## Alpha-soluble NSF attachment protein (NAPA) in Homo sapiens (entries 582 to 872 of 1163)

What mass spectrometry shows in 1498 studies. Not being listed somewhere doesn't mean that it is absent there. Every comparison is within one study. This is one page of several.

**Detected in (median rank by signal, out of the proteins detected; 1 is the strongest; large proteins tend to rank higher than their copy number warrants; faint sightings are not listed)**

upper respiratory tract swabs (Homo sapiens with Severe acute respiratory syndrome coronavirus 2) — rank 590 of 1200 (1 study)
U2OS cells — rank 1300 of 5400 (17 studies, middle half 1100 to 1500)
IGROV1 cells — rank 1200 of 5200 (1 study)
cultured adipocytes — rank 1300 of 6000 (1 study)
iPSC-derived podocytes — rank 1000 of 3400 (1 study)
H292 cells — rank 700 of 1700 (1 study)
astrocytes (Homo sapiens with Severe acute respiratory syndrome coronavirus 2) — rank 1300 of 5600 (1 study)
nasal epithelium ALI culture — rank 1100 of 4300 (1 study)
NBL-S cells — rank 1100 of 3900 (1 study)
RH36 cells — rank 1100 of 4300 (1 study)
HFFF2 cells — rank 1400 of 6700 (1 study)
SW620 cells — rank 1200 of 5000 (6 studies, 1000 to 3000)
NCI-H1975 cells — rank 1500 of 7900 (1 study)
HEK293T cells — rank 1300 of 5300 (46 studies, middle half 1000 to 1600)
A1847 cells — rank 1200 of 4400 (1 study)
embryoid bodies — rank 1500 of 7200 (1 study)
SK-MEL-2 cells — rank 1400 of 6600 (1 study)
pancreatic β-like cell spheroids — rank 850 of 2400 (1 study)
iPSC-derived endothelial cells — rank 1400 of 6700 (1 study)
colon cancer cells — rank 1400 of 6100 (1 study)
trophectoderm stem cells — rank 960 of 3000 (1 study)
Flp-In 293 cells — rank 1500 of 7700 (1 study)
H1792 cells — rank 940 of 2900 (1 study)
medulloblastoma tumor — rank 1600 of 8300 (1 study)
induced hepatocytes — rank 1400 of 5900 (1 study)
MelJuSo cells — rank 1300 of 5000 (2 studies, 1100 to 1400)
Caco-2 cells — rank 1200 of 4900 (6 studies, 710 to 2200)
anus — rank 900 of 2600 (1 study)
femoral artery — rank 1100 of 3600 (1 study)
RCC4 cells — rank 1400 of 6300 (1 study)
placenta — rank 710 of 1600 (3 studies, 340 to 800)
SK-MEL-239 cells — rank 1200 of 4700 (1 study)
bone marrow mesenchymal progenitor cells — rank 1000 of 3500 (1 study)
786-O cells — rank 720 of 1600 (1 study)
ovarian clear cell carcinoma cells — rank 1400 of 6100 (1 study)
Huh-7 Lunet cells — rank 930 of 2700 (1 study)
head and neck squamous cell carcinoma tumor — rank 1700 of 9200 (1 study)
cancer cell lines — rank 1500 of 6900 (2 studies)
HEK293 Flp-In cells — rank 1700 of 8400 (1 study)
OKF6/TERT1 cells — rank 1200 of 4100 (1 study)
Panc-1 cells — rank 1400 of 6200 (6 studies, 1100 to 1900)
aortic valve — rank 1100 of 3800 (1 study)
BJ fibroblasts — rank 900 of 2500 (1 study)
right atrial appendage — rank 1100 of 3900 (1 study)
SiHa cells — rank 690 of 1400 (1 study)
myoblasts — rank 940 of 2700 (2 studies, 890 to 990)
enteroids — rank 1400 of 6300 (1 study)
seminal vesicle — rank 780 of 1800 (1 study)
Ishikawa cells — rank 1300 of 5400 (2 studies)
neural stem cell spheroids — rank 940 of 2600 (1 study)
SK-N-SH cells (Homo sapiens with Severe acute respiratory syndrome coronavirus 2) — rank 1200 of 4600 (1 study)
iPSC-derived neuronal cells — rank 1600 of 7600 (1 study)
B-ALL cells — rank 780 of 1800 (1 study)
RPE1 cells — rank 1100 of 3800 (4 studies, 960 to 1400)
RKO cells — rank 1300 of 5200 (7 studies, 880 to 2100)
ME-1 cells — rank 1400 of 5800 (1 study)
vertebra bone marrow — rank 1400 of 5400 (1 study)
SCC61 cells — rank 1100 of 3300 (1 study)
OCI-AML2 cells — rank 1300 of 5200 (2 studies, 1200 to 1500)
iPSC-derived cardiomyocytes — rank 1300 of 4600 (8 studies, middle half 1100 to 1500)
EA.hy926 cells — rank 1600 of 7900 (2 studies, 1600 to 1700)
amniotic fluid cells — rank 880 of 2200 (2 studies, 700 to 1100)
intermediate monocytes — rank 1200 of 4100 (1 study)
melanoma — rank 1600 of 7300 (3 studies, 1100 to 2100)
pleura — rank 1400 of 5500 (1 study)
small airway — rank 960 of 2600 (1 study)
naive B cells — rank 1100 of 3300 (2 studies, 980 to 1200)
jejunal enteroids — rank 1500 of 6700 (1 study)
appendix — rank 840 of 2000 (1 study)
fibroblastic foci — rank 840 of 2000 (2 studies, 790 to 890)
epidermal keratinocytes — rank 940 of 2500 (2 studies, 770 to 1100)
pelvis bone marrow — rank 1400 of 5500 (1 study)
thyroid gland — rank 1200 of 4100 (2 studies)
HLE-B3 cells — rank 1300 of 4600 (1 study)
2102Ep cells — rank 1100 of 3200 (1 study)
92-1 cells — rank 1000 of 2900 (1 study)
renal proximal tubular epithelial cells — rank 1700 of 7500 (1 study)
HCA2 fibroblasts — rank 850 of 2000 (1 study)
renal proximal tubular epithelial cells (Homo sapiens with BK polyomavirus) — rank 1700 of 7500 (1 study)
metastatic pancreatic ductal adenocarcinoma tumor — rank 1600 of 7000 (1 study)
exocrine pancreas parenchyma — rank 960 of 2500 (1 study)
JSQ-3 cells — rank 1100 of 3300 (1 study)
KM12L4a cells — rank 1500 of 5600 (1 study)
Hs68 cells — rank 660 of 1200 (1 study)
lung alveoli — rank 810 of 1700 (1 study)
colorectal adenoma — rank 1400 of 5200 (2 studies)
iPSC-derived cardiac cells — rank 1600 of 6800 (1 study)
ES-2 cells — rank 1400 of 4800 (1 study)
SKM-1 cells — rank 1500 of 6000 (1 study)
uterine fluid — rank 970 of 2400 (1 study)
MCF10A cells — rank 1300 of 4500 (10 studies, middle half 1100 to 1800)
C1R cells — rank 940 of 2200 (1 study)
CaOV3 cells — rank 1400 of 5000 (1 study)
stem cell-derived islets — rank 1400 of 4700 (1 study)
OV81.2 cells — rank 1700 of 7200 (1 study)
SKOV3-IP1 cells — rank 1600 of 6300 (1 study)
UPMD2 cells — rank 1100 of 3200 (1 study)
iPS cells — rank 1200 of 3400 (5 studies, 690 to 1200)
D283 Med cells — rank 2000 of 9600 (1 study)
cortical plate — rank 1000 of 2600 (1 study)
stem cell-derived cardiomyocyte aggregates — rank 1300 of 4000 (1 study)
NCI-H2030 cells — rank 1500 of 5600 (2 studies)
kidney organoids — rank 1200 of 3800 (2 studies, 1100 to 1400)
AMO-1 cells — rank 1500 of 5300 (1 study)
Capan-2 cells — rank 1200 of 3700 (2 studies, 1200 to 1300)
astrocytes (Homo sapiens with Human immunodeficiency virus 1 with Severe acute respiratory syndrome coronavirus 2) — rank 1500 of 5600 (1 study)
brainstem organoids — rank 1100 of 3000 (1 study)
QBI-293 cells — rank 1700 of 7000 (1 study)
SK-HEP-1 cells — rank 1200 of 3600 (1 study)
colorectal tumor — rank 1300 of 4000 (5 studies, 720 to 1500)
OV231 cells — rank 1700 of 7200 (1 study)
osteosarcoma cells — rank 1700 of 7100 (1 study)
HD-MB03 cells — rank 1300 of 4300 (2 studies, 1300 to 1400)
thyroid — rank 900 of 1900 (3 studies, 730 to 1100)
ReN-derived astrocytes — rank 990 of 2300 (1 study)
HFE cells — rank 840 of 1700 (1 study)
C-28/I2 cells — rank 1300 of 3800 (1 study)
HaCaT cells (Homo sapiens with Human alphaherpesvirus 1) — rank 1600 of 5800 (1 study)
SW1463 cells — rank 1900 of 8600 (1 study)
cultured breast cell line — rank 1700 of 6900 (1 study)
tonsil — rank 1500 of 5000 (1 study)
HepaRG cells — rank 970 of 2200 (3 studies, 720 to 1100)
cardiac organoids — rank 1500 of 5200 (2 studies, 1000 to 2000)
pancreatic cancer cells — rank 1700 of 6300 (3 studies, 820 to 1800)
SW48 cells — rank 1200 of 3400 (1 study)
C3A cells — rank 1200 of 3400 (1 study)
NCI-H292 cells — rank 940 of 2000 (1 study)
cortical neurons — rank 980 of 2200 (1 study)
1411H cells — rank 960 of 2100 (1 study)
prostate tumor xenograft — rank 820 of 1500 (1 study)
bronchoalveolar lavage fluid — rank 910 of 1800 (3 studies, 540 to 1100)
BeWo b30 cells — rank 1300 of 4000 (1 study)
choroid plexus organoids — rank 1700 of 6300 (1 study)
SK-N-BE(2) cells (Homo sapiens with Human alphaherpesvirus 3) — rank 1600 of 5600 (1 study)
teratoma — rank 1200 of 3400 (1 study)
OVSAHO cells — rank 1500 of 5000 (1 study)
intestinal epithelial cell monolayers — rank 1600 of 5500 (1 study)
stem cell-derived cerebral organoids — rank 1600 of 5600 (1 study)
Huh7 xenograft tumor (Homo sapiens with Mus musculus) — rank 1400 of 4400 (1 study)
HaCaT cells — rank 1200 of 3200 (8 studies, middle half 860 to 1600)
tumor — rank 1700 of 6200 (1 study)
SeAx cells — rank 1300 of 3500 (1 study)
HCT-15 cells — rank 1700 of 5900 (2 studies, 1200 to 2100)
Huh7 cells (Homo sapiens with MERS coronavirus) — rank 1800 of 6900 (1 study)
surgical drain fluid — rank 900 of 1700 (1 study)
NUGC cells — rank 1000 of 2200 (1 study)
MKN cells — rank 1000 of 2200 (1 study)
Hs 766T cells — rank 1100 of 2700 (1 study)
AML blasts — rank 1700 of 5800 (2 studies, 580 to 2700)
HSC-6 cells — rank 1200 of 3200 (1 study)
oral squamous cell carcinoma — rank 1500 of 4600 (1 study)
skeletal muscle fibers — rank 1000 of 2200 (5 studies, 820 to 1200)
trophectoderm-like cells — rank 2000 of 8600 (1 study)
endometrial stromal cells — rank 780 of 1300 (1 study)
liver microtissues — rank 800 of 1300 (1 study)
MAST109 cells — rank 2100 of 8700 (1 study)
H460 cells — rank 1800 of 6500 (1 study)
iPSC-derived midbrain progenitor cells — rank 1800 of 6700 (1 study)
heart — rank 1200 of 2800 (5 studies, 610 to 2100)
MO3.13 cells — rank 1200 of 3200 (1 study)
SQ20B cells — rank 1300 of 3200 (1 study)
CuFi-5 cells — rank 1400 of 3700 (1 study)
BT40 cells — rank 1500 of 4600 (1 study)
myocardium — rank 1200 of 2800 (1 study)
pancreatic cancer cell lines — rank 1300 of 3500 (1 study)
embryonic stem cells — rank 1900 of 7200 (5 studies, 1100 to 3600)
SiHa cells (Homo sapiens with Human papillomavirus type 16) — rank 1400 of 3900 (1 study)
lymph node perfusate — rank 870 of 1500 (1 study)
spleen — rank 1300 of 3200 (1 study)
metastatic tumor — rank 1000 of 2100 (1 study)
blood serum — rank 830 of 1300 (1 study)
ocular surface — rank 910 of 1600 (1 study)
colon submucosa/wall — rank 1200 of 3000 (1 study)
UPMM3 cells — rank 1300 of 3200 (1 study)
Expi293F cells — rank 1300 of 3400 (1 study)
mature scar — rank 860 of 1400 (1 study)
mesangial cells — rank 1900 of 6800 (1 study)
SUIT-2.028 cells — rank 960 of 1700 (1 study)
bone marrow mesenchymal stem cells — rank 1500 of 4000 (3 studies, 820 to 1600)
DKFZ-BT40 cells — rank 1700 of 5600 (1 study)
AsPC-1 cells — rank 1700 of 5300 (2 studies, 1200 to 2200)
NIH:OVCAR-3 cells — rank 1700 of 4900 (1 study)
JJN-3 cells — rank 2200 of 8400 (1 study)
intrahepatic cholangiocarcinoma cell lines — rank 1200 of 2700 (1 study)
Mast97 cells — rank 2200 of 8700 (1 study)
SUIT-2 cells — rank 1200 of 2500 (1 study)
HFF cells infected with parasites (Toxoplasma gondii with Homo sapiens) — rank 1500 of 4000 (1 study)
myotubes — rank 1200 of 2500 (3 studies, 960 to 1200)
alveolar type 2 epithelial cells — rank 1200 of 2600 (1 study)
OVCAR-8 cells — rank 1500 of 4100 (2 studies, 920 to 2200)
ovarian carcinoma — rank 1600 of 4400 (1 study)
B cells — rank 1300 of 2900 (3 studies, 900 to 3300)
endometrium — rank 1500 of 4000 (1 study)
podocytes — rank 1300 of 2700 (2 studies, 870 to 1700)
NLF cells — rank 1500 of 3600 (1 study)
LNCaP AI cells — rank 2100 of 6700 (1 study)
143B cells — rank 1700 of 4500 (1 study)
urothelial cells (Homo sapiens with BK polyomavirus) — rank 2200 of 7500 (1 study)
NCI-H23 cells — rank 1900 of 5400 (2 studies, 1400 to 2300)
KCNR cells — rank 2400 of 8700 (1 study)
urothelial cells — rank 2200 of 7500 (1 study)
Caki-1 cells — rank 1100 of 1700 (2 studies, 830 to 1300)
PL45 cells — rank 1300 of 2500 (1 study)
HPDE cells — rank 1300 of 2500 (1 study)
nasal mucosa — rank 1600 of 4000 (1 study)
skull bone marrow — rank 1700 of 4300 (1 study)
ascending colon — rank 1200 of 2300 (1 study)
NCI-H929 cells — rank 2400 of 8500 (1 study)
SU.86.86 cells — rank 2400 of 7900 (1 study)
oral squamous cell carcinoma tissue — rank 1100 of 1700 (1 study)
outer annulus fibrosus — rank 1000 of 1500 (1 study)
HEL cells — rank 2000 of 5500 (1 study)
Huh7 cells (Homo sapiens with Poliovirus) — rank 1100 of 1800 (1 study)
OE33 cells — rank 1800 of 4600 (2 studies, 1400 to 2200)
VM-Cub-1 cells — rank 1300 of 2400 (1 study)
giant cell tumor of bone cells — rank 2300 of 7000 (1 study)
glomerulus — rank 1200 of 1900 (3 studies, 820 to 1200)
colon organoids — rank 1600 of 3300 (3 studies, 1000 to 1600)
HPAF-II cells — rank 1400 of 2700 (3 studies, 1300 to 1700)
fibroblasts (Homo sapiens with Human betaherpesvirus 5) — rank 2300 of 6900 (1 study)
UPMM2 cells — rank 1500 of 3000 (1 study)
KYSE-270 cells — rank 2500 of 8300 (1 study)
RT-112 cells — rank 1400 of 2600 (2 studies, 1100 to 1800)
lymph node — rank 1300 of 2000 (1 study)
Hep3B2.1-7 cells — rank 2300 of 6600 (1 study)
hESC-derived organoids — rank 2400 of 7200 (1 study)
tumor interstitial fluid — rank 1400 of 2200 (1 study)
ventricular zone — rank 1500 of 2600 (1 study)
Huh7 cells (Homo sapiens with Zika virus) — rank 1200 of 1800 (1 study)
ACH-3P cells — rank 1500 of 2600 (1 study)
NCI-H838 cells — rank 1700 of 3100 (1 study)
CFPAC-1 cells — rank 1400 of 2300 (1 study)
DU145 cells — rank 2300 of 6200 (2 studies, 2200 to 2500)
cytotrophoblast progenitor cells — rank 1600 of 2900 (1 study)
melanoma tumor — rank 1600 of 2700 (1 study)
SW1710 cells — rank 1500 of 2500 (1 study)
MDA-MB-435 cells — rank 1400 of 2000 (1 study)
rectal cancer — rank 2000 of 4000 (1 study)
HCT116 cells — rank 2400 of 5700 (28 studies, middle half 1900 to 3000)
urine — rank 1500 of 2300 (1 study)
intestine — rank 1600 of 2600 (1 study)
mammary xenograft tumor (Homo sapiens with Mus musculus) — rank 2900 of 8100 (1 study)
diffuse intrinsic pontine glioma cells — rank 1700 of 2600 (1 study)
breast cell lines — rank 1600 of 2300 (1 study)
VL-17A cells — rank 2700 of 6100 (1 study)
OMM2.3 cells — rank 2000 of 3300 (1 study)
H4 neuroglioma cells — rank 2100 of 3500 (1 study)
SNU-423 cells — rank 2900 of 6600 (1 study)
3D bone model — rank 2100 of 3300 (1 study)
CHME3 cells — rank 2300 of 3800 (1 study)
intracellular in epithelial cells (Pseudomonas aeruginosa with Homo sapiens) — rank 2900 of 4200 (1 study)

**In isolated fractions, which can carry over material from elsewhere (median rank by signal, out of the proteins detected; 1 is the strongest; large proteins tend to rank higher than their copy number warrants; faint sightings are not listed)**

PC-3 cells, extracellular vesicles — rank 84 of 3600 (1 study)
K562 cells, lysosomes — rank 140 of 3700 (1 study)
neuroblastoma xenograft, plasma membrane — rank 180 of 4300 (1 study)
LNCaP cells, extracellular vesicles — rank 190 of 3800 (1 study)
NGP cells, plasma membrane — rank 240 of 5500 (1 study)
P493-6 cells, membranes — rank 170 of 2700 (1 study)
seminal plasma, extracellular vesicles — rank 160 of 2200 (1 study)
endothelial cell-pericyte junctions, cell-cell junctions — rank 89 of 630 (1 study)
A549 cells, late endosomes (Homo sapiens with Influenza A virus) — rank 340 of 7200 (1 study)
metastatic melanoma tissue, extracellular vesicles — rank 310 of 6000 (1 study)
IMR-5 cells, plasma membrane — rank 270 of 4500 (1 study)
brain, extracellular vesicles — rank 210 of 2400 (2 studies, 170 to 250)
retinal pigment epithelium, mitochondria-enriched fraction — rank 280 of 4100 (1 study)
Kelly cells, plasma membrane — rank 260 of 3400 (1 study)
PC-3 cells, membranes — rank 320 of 4600 (1 study)
A549 cells, early endosomes (Homo sapiens with Influenza A virus) — rank 430 of 7400 (1 study)
BEAS-2B cells, cytoplasm — rank 310 of 3800 (1 study)
spinal cord, synaptoneurosomes — rank 410 of 5500 (1 study)
rhabdomyosarcoma cells, membranes — rank 380 of 4500 (1 study)
HEK293T cells, lysosomes — rank 300 of 2700 (1 study)
SK-N-BE(2)-C cells, plasma membrane — rank 400 of 4900 (1 study)
NB-EBC1 cells, plasma membrane — rank 440 of 5000 (1 study)
NBL-S cells, plasma membrane — rank 460 of 4800 (1 study)
COLO 205 cells, extracellular vesicles — rank 310 of 2100 (1 study)
cardiac progenitor cells, extracellular vesicles — rank 250 of 1300 (1 study)
MDS-L cells, nucleus — rank 340 of 2400 (1 study)
SH-SY5Y cells, plasma membrane — rank 470 of 4600 (1 study)
glomerulus, cellular fraction — rank 330 of 2300 (1 study)
K562 cells, mitochondria insoluble fraction — rank 360 of 2700 (1 study)
Ewing sarcoma xenograft tumors, plasma membrane (Homo sapiens with Mus musculus) — rank 310 of 1800 (1 study)
vascular smooth muscle cells, extracellular vesicles — rank 450 of 3900 (1 study)
ARPE-19 cells, early endosomes — rank 370 of 2600 (1 study)
cerebral cortex, synaptoneurosomes — rank 550 of 5400 (1 study)
adipocytes, extracellular vesicles — rank 240 of 920 (1 study)
kidney tubulointerstitium, cellular fraction — rank 360 of 2000 (1 study)
SiHa cells, cytoplasm — rank 370 of 2200 (1 study)
liver, microsomes — rank 500 of 3800 (1 study)
platelets, extracellular vesicles — rank 230 of 810 (1 study)
angular gyrus, Sarkosyl-soluble fraction — rank 520 of 4000 (1 study)
red blood cells, membranes — rank 280 of 1100 (1 study)